Escherichia coli S-ribosylhomocysteine lyase (luxS)

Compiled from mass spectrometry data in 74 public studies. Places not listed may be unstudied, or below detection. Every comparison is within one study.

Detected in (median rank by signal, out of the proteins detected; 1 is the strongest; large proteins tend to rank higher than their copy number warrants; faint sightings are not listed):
• biofilm: #200 of 2400 (1 study)
• cultured cells (Escherichia coli with Eggerthella lenta): #220 of 1300 (1 study)
• cultured cells (Escherichia coli with Escherichia phage hildybeyeler): #330 of 2400 (1 study)
• cultured cells: #280 of 1600 (64 studies, middle half 190 to 390)
• cultured cells (Escherichia coli with Escherichia virus T7): #570 of 2700 (1 study)
• cultured cells (Escherichia coli with Piromyces finnis): #570 of 1600 (1 study)
• adhered cells: #520 of 1000 (1 study)
• SNU-C5 cells (Homo sapiens with Escherichia coli): #4700 of 9100 (1 study)

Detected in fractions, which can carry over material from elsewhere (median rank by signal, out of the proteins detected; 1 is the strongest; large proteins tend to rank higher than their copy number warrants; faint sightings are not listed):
• cultured cells, soluble fraction: #140 of 2100 (1 study)
• culture medium (Escherichia phage lambda with Escherichia coli): #190 of 1500 (1 study)
• cultured cells, insoluble fraction: #260 of 2100 (1 study)
• cultured cells, extracellular vesicles: #170 of 750 (1 study)
• cultured cells, protein aggregates: #320 of 2400 (1 study)
• cultured cells, Tris-soluble fraction: #220 of 830 (1 study)
• cultured cells, soluble high molecular weight fraction: #330 of 1800 (1 study)

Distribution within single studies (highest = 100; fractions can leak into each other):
• fractions of cultured cells: Tris-soluble fraction 100, Tris/Triton X-100-soluble fraction 5

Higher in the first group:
• nitroxoline-resistant mutant M1 vs wild type [Escherichia coli ATCC 25922 grown to early stationary phase in Mueller-Hinton broth]: 1.6-fold (n=4)
• nitroxoline-resistant mutant M7 vs wild type [Escherichia coli ATCC 25922 grown to early stationary phase in Mueller-Hinton broth]: 2-fold (n=4)
• nitroxoline-resistant mutant M10 vs wild type [Escherichia coli ATCC 25922 grown to early stationary phase in Mueller-Hinton broth]: 2.7-fold (n=4)
• 2,2'-dipyridyl (iron chelation) vs no chelator, in tusA deletion [Escherichia coli BW25113 cells grown anaerobically in LB with nitrate]: 1.6-fold (n=3)
• stationary phase (22 h) vs exponential phase (3 h) [Escherichia coli BLR(DE3) cells grown in Luria Bertani broth]: 3-fold (n=5)
• EPEC-1 TirAA infection (2 h) vs uninfected [human SNU-C5 colorectal cancer cells]: 82-fold (n=2)

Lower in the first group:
• periplasmic hGH production (DsbA signal peptide) vs empty vector [Escherichia coli W3110 Δrha cells carrying a rhamnose-inducible expression vector, grown in LB]: 5.4-fold (n=3)
• periplasmic hGH production (OmpA signal peptide) vs empty vector [Escherichia coli W3110 Δrha cells carrying a rhamnose-inducible expression vector, grown in LB]: 2.4-fold (n=3)
• 90 min outgrowth vs stationary phase (0 min) [Escherichia coli K-12 cells growing in LB]: 2.1-fold (n=2)
• hfq deletion vs wild type [Escherichia coli K-12 MG1655 cells grown in Gutnick minimal medium and nitrogen-starved for 24 h]: 1.9-fold (n=3)
• glucose plus casamino acids vs glucose only, strain LY177 [Escherichia coli cells grown in M9 minimal medium]: 1.5-fold (n=3)

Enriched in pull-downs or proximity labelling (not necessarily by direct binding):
• DXPS-ABP 1 adduct pull-down vs biotin control [pull-downs from Escherichia coli MG1655 lysate with immobilized DXPS-ABP 1 adducts]: 2.8-fold (n=3, technical repeats)

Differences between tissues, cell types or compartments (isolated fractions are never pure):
• Tris/Triton X-100-soluble fraction vs Tris-soluble fraction [Escherichia coli K-12 MG1655 cells grown in LB to early stationary phase]: 14-fold lower (n=3)
• outer membrane vesicles vs parent whole bacteria [Escherichia coli cultured cells]: 4.6-fold lower (n=3)